APZ42_011330 Obg-like ATPase 1 in Daphnia magna

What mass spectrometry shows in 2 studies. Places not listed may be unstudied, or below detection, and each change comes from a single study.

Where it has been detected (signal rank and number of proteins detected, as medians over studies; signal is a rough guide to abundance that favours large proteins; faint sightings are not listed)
• whole organism [#450 of 2300 (1 study)]
• gut [#830 of 5000 (1 study)]
• whole body [#1400 of 4400 (1 study)]